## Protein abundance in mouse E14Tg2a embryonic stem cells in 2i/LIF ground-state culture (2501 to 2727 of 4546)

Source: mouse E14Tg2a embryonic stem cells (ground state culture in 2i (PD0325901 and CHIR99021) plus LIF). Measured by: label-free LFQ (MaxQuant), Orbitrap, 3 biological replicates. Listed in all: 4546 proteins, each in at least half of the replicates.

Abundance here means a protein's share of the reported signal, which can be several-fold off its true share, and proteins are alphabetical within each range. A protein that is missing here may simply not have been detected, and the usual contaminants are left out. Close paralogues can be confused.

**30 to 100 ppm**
Symbol	Description
Abcb6	ATP-binding cassette sub-family B member 6
Acad8	Isobutyryl-CoA dehydrogenase, mitochondrial
Adprs	ADP-ribosylhydrolase ARH3
Aldh6a1	Methylmalonate-semialdehyde/malonate-semialdehyde dehydrogenase [acylating], mitochondrial
Bola1	BolA-like protein 1
Brat1	Integrator complex assembly factor BRAT1
Camsap3	Calmodulin-regulated spectrin-associated protein 3
Ccdc86	Coiled-coil domain-containing protein 86
Ccna2	Cyclin-A2
Ccnk	Cyclin-K
Chek2	Serine/threonine-protein kinase Chk2
Ciao1	Probable cytosolic iron-sulfur protein assembly protein CIAO1
Cit	Citron Rho-interacting kinase
Cks1b	Cyclin-dependent kinases regulatory subunit 1
Cog4	Conserved oligomeric Golgi complex subunit 4
Cwf19l1	CWF19-like protein 1
Dynlt1	Dynein light chain Tctex-type 1
Ecpas	Proteasome adapter and scaffold protein ECM29
Ect2	Protein ECT2
Elavl2/Elavl4	ELAV-like protein 2
Eny2	Transcription and mRNA export factor ENY2
Epha2	Ephrin type-A receptor 2
Esyt1	Extended synaptotagmin-1
Faf2	FAS-associated factor 2
Fth1	Ferritin heavy chain
Gins4	DNA replication complex GINS protein SLD5
Git1	ARF GTPase-activating protein GIT1
Gpn3	GPN-loop GTPase 3
Gpt2	Alanine aminotransferase 2
Haus6	HAUS augmin-like complex, subunit 6
Hexim1	Protein HEXIM1
Hint2	Adenosine 5'-monophosphoramidase HINT2
Hypk	Huntingtin-interacting protein K
Ints6	Integrator complex subunit 6
Jagn1	Protein jagunal homolog 1
Lamtor1	Ragulator complex protein LAMTOR1
Lin28a	Protein lin-28 homolog A
Lypla1	Acyl-protein thioesterase 1
Lzic	Protein LZIC
Maged1	Melanoma-associated antigen D1
Map2k3	Dual specificity mitogen-activated protein kinase kinase 3
Map4k4	Mitogen-activated protein kinase kinase kinase kinase 4
Mepce	7SK snRNA methylphosphate capping enzyme
Mettl1	tRNA (guanine-N(7)-)-methyltransferase
Mical1	[F-actin]-monooxygenase MICAL1
Mocs3	Adenylyltransferase and sulfurtransferase MOCS3
Mrpl1	Large ribosomal subunit protein uL1m
Mrpl53	Large ribosomal subunit protein mL53
Myadm	Myeloid-associated differentiation marker
Naa40	N-alpha-acetyltransferase 40
Ncoa5	Nuclear receptor coactivator 5
Ndc80	Kinetochore protein NDC80 homolog
Ndufa2	NADH dehydrogenase [ubiquinone] 1 alpha subcomplex subunit 2
Ndufb9	NADH dehydrogenase [ubiquinone] 1 beta subcomplex subunit 9
Ndufs4	NADH dehydrogenase [ubiquinone] iron-sulfur protein 4, mitochondrial
Ndufs6	NADH dehydrogenase [ubiquinone] iron-sulfur protein 6, mitochondrial
Nelfe	Negative elongation factor E
Nfyc	Nuclear transcription factor Y subunit gamma
Orc3	Origin recognition complex subunit 3
Pcyt1a	Choline-phosphate cytidylyltransferase A
Pdcd4	Programmed cell death protein 4
Pecr	Peroxisomal trans-2-enoyl-CoA reductase
Pkn2	Serine/threonine-protein kinase N2
Polr1d	DNA-directed RNA polymerases I and III subunit RPAC2
Ppic	Peptidyl-prolyl cis-trans isomerase C
Prkag1	5'-AMP-activated protein kinase subunit gamma-1
Psmg3	Proteasome assembly chaperone 3
Pycr1	Pyrroline-5-carboxylate reductase 1, mitochondrial
QNG1	Queuosine 5'-phosphate N-glycosylase/hydrolase
Rab9a	Ras-related protein Rab-9A
Rabgap1	Rab GTPase-activating protein 1
Racgap1	Rac GTPase-activating protein 1
Rdh11	Retinol dehydrogenase 11
Recql5	ATP-dependent DNA helicase Q5
Rnf17	RING finger protein 17
Rptor	Regulatory-associated protein of mTOR
RtcA	RNA 3'-terminal phosphate cyclase
Sar1b	Small COPII coat GTPase SAR1B
Sccpdh	Saccharopine dehydrogenase-like oxidoreductase
Sepsecs	O-phosphoseryl-tRNA(Sec) selenium transferase
Shq1	Protein SHQ1 homolog
Spc25	Kinetochore protein Spc25
Ssu72	RNA polymerase II subunit A C-terminal domain phosphatase SSU72
Stau1	Double-stranded RNA-binding protein Staufen homolog 1
Thoc6	THO complex subunit 6 homolog
Tmem209	Transmembrane protein 209
Tradd	Tumor necrosis factor receptor type 1-associated DEATH domain protein
Ublcp1	Ubiquitin-like domain-containing CTD phosphatase 1
Wdfy1	WD repeat and FYVE domain-containing protein 1
Zfp292	Zinc finger protein 292
Znf330	Zinc finger protein 330
Znf593	Zinc finger protein 593

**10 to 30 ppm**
Symbol	Description
Aaas	Aladin
Abcf3	ATP-binding cassette sub-family F member 3
Abi1	Abl interactor 1
Abr	Active breakpoint cluster region-related protein
Acadl	Long-chain specific acyl-CoA dehydrogenase, mitochondrial
Add3	Gamma-adducin
Adissp	Adipose-secreted signaling protein
Ampd2	AMP deaminase 2
Apip	Methylthioribulose-1-phosphate dehydratase
Arl2	ADP-ribosylation factor-like protein 2
Asph	Aspartyl/asparaginyl beta-hydroxylase
Atf1	Cyclic AMP-dependent transcription factor ATF-1
Atf7ip	Activating transcription factor 7-interacting protein 1
Atl2	Atlastin-2
Bcas3	BCAS3 microtubule associated cell migration factor
Capg	Macrophage-capping protein
Ccdc22	Coiled-coil domain-containing protein 22
Ccs	Copper chaperone for superoxide dismutase
Cd2bp2	CD2 antigen cytoplasmic tail-binding protein 2
Chtf18	Chromosome transmission fidelity protein 18 homolog
Ciao2b	Cytosolic iron-sulfur assembly component 2B
Cirbp	Cold-inducible RNA-binding protein
Clasp1	CLIP-associating protein 1
Clp1	Polyribonucleotide 5'-hydroxyl-kinase Clp1
Clptm1	Putative lipid scramblase CLPTM1
Coasy	Bifunctional coenzyme A synthase
Cog7	Conserved oligomeric Golgi complex subunit 7
Crabp1	Cellular retinoic acid-binding protein 1
Cwf19l2	CWF19-like protein 2
Dars2	Aspartate--tRNA ligase, mitochondrial
Dhtkd1	2-oxoadipate dehydrogenase complex component E1
Efl1	Elongation factor-like GTPase 1
Ehmt1	Histone-lysine N-methyltransferase EHMT1
Ergic3	Endoplasmic reticulum-Golgi intermediate compartment protein 3
Esco2	N-acetyltransferase ESCO2
Exoc8	Exocyst complex component 8
Exosc3	Exosome complex component RRP40
Fam25a	Protein FAM25A
Fpgs	Folylpolyglutamate synthase, mitochondrial
Gemin2	Gem-associated protein 2
Gfm2	Ribosome-releasing factor 2, mitochondrial
Gm6871	
Golga2	Golgin subfamily A member 2
Gtf3c2	General transcription factor 3C polypeptide 2
H1f10	H1 histone family, member X
Hagh	Hydroxyacylglutathione hydrolase, mitochondrial
Hccs	Holocytochrome c-type synthase
Hectd1	E3 ubiquitin-protein ligase HECTD1
Hexa	Beta-hexosaminidase subunit alpha
Hmgn2	Non-histone chromosomal protein HMG-17
Hook1	Protein Hook homolog 1
Htatsf1	17S U2 SnRNP complex component HTATSF1
Icam1	Intercellular adhesion molecule 1
Igbp1	Immunoglobulin-binding protein 1
Ilk	Scaffold protein ILK
Imp4	U3 small nucleolar ribonucleoprotein protein IMP4
Itpk1	Inositol-tetrakisphosphate 1-kinase
Klc1	Kinesin light chain 1
Klhdc4	Kelch domain-containing protein 4
Krt8	Keratin, type II cytoskeletal 8
Lage3	EKC/KEOPS complex subunit Lage3
Lsm14b	Protein LSM14 homolog B
Mcam	Cell surface glycoprotein MUC18
Memo1	Protein MEMO1
Mprip	Myosin phosphatase Rho-interacting protein
Mrpl47	Large ribosomal subunit protein uL29m
Mrpl48	Large ribosomal subunit protein mL48
Mrps10	Small ribosomal subunit protein uS10m
Mrps24	Small ribosomal subunit protein uS3m
Mrps35	Small ribosomal subunit protein mS35
Mrps6	Small ribosomal subunit protein bS6m
Mydgf	Myeloid-derived growth factor
Naa20	N-alpha-acetyltransferase 20
Nagk	N-acetyl-D-glucosamine kinase
Napg	Gamma-soluble NSF attachment protein
Nhlrc2	NHL repeat-containing protein 2
Nudt5	ADP-sugar pyrophosphatase
Ociad1	OCIA domain-containing protein 1
Orc2	Origin recognition complex subunit 2
Osbp	Oxysterol-binding protein 1
Palm3	Paralemmin-3
Pam16	Mitochondrial import inner membrane translocase subunit TIM16
Parp2	Poly [ADP-ribose] polymerase 2
Pbrm1	Protein polybromo-1
Pcgf6	Polycomb group RING finger protein 6
Pdk3	[Pyruvate dehydrogenase (acetyl-transferring)] kinase isozyme 3, mitochondrial
Pef1	Peflin
Pelo	Protein pelota homolog
Phf23	PHD finger protein 23
Pigs	GPI-anchor transamidase component PIGS
Pik3r4	Phosphoinositide 3-kinase regulatory subunit 4
Pisd	Phosphatidylserine decarboxylase proenzyme, mitochondrial
Plbd2	Putative phospholipase B-like 2
Plxnb2	Plexin-B2
Ppie	Peptidyl-prolyl cis-trans isomerase E
Ppme1	Protein phosphatase methylesterase 1
Prps2	Ribose-phosphate pyrophosphokinase 2
Qtrt1	Queuine tRNA-ribosyltransferase catalytic subunit 1
Rab21	Ras-related protein Rab-21
Rab5a	Ras-related protein Rab-5A
Rars2	Probable arginine--tRNA ligase, mitochondrial
Rbm38/Rbm24	RNA-binding protein 38
Reep5	Receptor expression-enhancing protein
Rhot1	Mitochondrial Rho GTPase 1
Riox1	Ribosomal oxygenase 1
Rpusd2	Pseudouridylate synthase RPUSD2
Rraga/Rragb	Ras-related GTP-binding protein A
Rsf1	Remodeling and spacing factor 1
Scaf11	SR-related CTD-associated factor 11
Scaf8	SR-related and CTD-associated factor 8
Sec24a	Protein transport protein Sec24A
Sf3b5	Splicing factor 3B subunit 5
Smad2/Smad3	Mothers against decapentaplegic homolog 2
Smarcd2	SWI/SNF-related matrix-associated actin-dependent regulator of chromatin subfamily D member 2
Smn1	Survival motor neuron protein
Spc24	Kinetochore protein Spc24
Sptlc2	Serine palmitoyltransferase 2
Srfbp1	Serum response factor-binding protein 1
Srp19	Signal recognition particle 19 kDa protein
Stag2	Cohesin subunit SA-2
Stmn2	Stathmin-2
Tdrp	Testis development-related protein
Tm9sf3	Transmembrane 9 superfamily member 3
Tom1	Target of Myb1 membrane trafficking protein
Ube2r2	Ubiquitin-conjugating enzyme E2 R2
Ube3c	Ubiquitin-protein ligase E3C
Upf2	Regulator of nonsense transcripts 2
Utp25	U3 small nucleolar RNA-associated protein 25 homolog
Vamp3/Vamp2	Vesicle-associated membrane protein 3
Vwa5a	von Willebrand factor A domain-containing protein 5A
Wdr70	WD repeat-containing protein 70
Yap1	Transcriptional coactivator YAP1
Zc3h4	Zinc finger CCCH domain-containing protein 4
Znf568	Zinc finger protein 568
Zscan10	Zinc finger and SCAN domain-containing protein 10